**Immunoglobulin heavy variable 3-11 (IGHV3-11), Homo sapiens**

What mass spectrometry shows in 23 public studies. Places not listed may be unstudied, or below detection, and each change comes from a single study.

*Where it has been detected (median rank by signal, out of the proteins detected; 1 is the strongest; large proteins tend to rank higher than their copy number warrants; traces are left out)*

blood plasma | #230 of 510 (9 studies, middle half 110 to 240)
blood serum | #210 of 390 (5 studies, 120 to 280)
saliva | #360 of 820 (3 studies, 70 to 460)
tear fluid | #1000 of 3200 (2 studies, 88 to 2000)
semen | #790 of 1800 (1 study)
heart left ventricle | #1500 of 2500 (1 study)

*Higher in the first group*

sonicate fluid from arthroplasty components removed at revision surgery from people | periprosthetic joint infection vs non-infectious arthroplasty failure | 1.7-fold (n=24)

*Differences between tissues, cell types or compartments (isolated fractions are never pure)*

Homo sapiens ascites | EV-rich SEC fraction vs bulk protein SEC fraction | 5.7-fold lower (n=12)